# CRYBA1 – Beta-crystallin A3 in Homo sapiens

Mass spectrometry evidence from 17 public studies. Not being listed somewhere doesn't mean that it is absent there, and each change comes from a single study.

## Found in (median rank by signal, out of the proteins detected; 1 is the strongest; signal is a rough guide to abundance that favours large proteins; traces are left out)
- lens | #6 of 880 (2 studies, 5 to 6)
- anterior lens capsule | #63 of 5500 (1 study)
- teratoma | #220 of 3400 (1 study)
- articular cartilage | #160 of 490 (1 study)
- lens capsule | #310 of 680 (2 studies, 220 to 410)
- vitreous humor | #300 of 560 (3 studies, 40 to 320)
- aqueous humor | #500 of 1300 (2 studies, 290 to 720)
- thoracic aorta | #2400 of 6800 (1 study)
- stem cell-derived cardiomyocyte aggregates | #2000 of 4000 (1 study)

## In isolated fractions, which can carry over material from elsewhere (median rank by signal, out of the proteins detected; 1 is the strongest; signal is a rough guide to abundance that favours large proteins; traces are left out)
- lens, urea-insoluble fraction | #10 of 400 (1 study)
- aqueous humor, depleted of abundant proteins | #28 of 530 (1 study)
- hippocampus, RIPA buffer extract | #370 of 4200 (1 study)
- hippocampus, lysis buffer extract | #420 of 4300 (1 study)
- retina, lysis buffer extract | #1100 of 4400 (1 study)

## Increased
- 14 days of differentiation (PBS) vs undifferentiated, in human neural stem cells differentiated in culture for 14 days vs human neural stem cells in culture: 2.3× (n=3)
- day 3 of neuronal differentiation vs undifferentiated iPSCs, in human KOLF2.1J iPSCs differentiated into neurons in culture: quantified only in day 3 (n=5)
- day 7 of neuronal differentiation vs undifferentiated iPSCs, in human KOLF2.1J iPSCs differentiated into neurons in culture: quantified only in day 7 (n=5)
- day 10 of neuronal differentiation vs undifferentiated iPSCs, in human KOLF2.1J iPSCs differentiated into neurons in culture: quantified only in day 10 (n=5)
- day 14 of neuronal differentiation vs undifferentiated iPSCs, in human KOLF2.1J iPSCs differentiated into neurons in culture: quantified only in day 14 (n=5)
- day 21 of neuronal differentiation vs undifferentiated iPSCs, in human KOLF2.1J iPSCs differentiated into neurons in culture: quantified only in day 21 (n=5)
- middle-aged (48-64 years) vs young (18-22 years) transparent lenses, in urea-insoluble fraction of human lenses: 3.9× (n=4)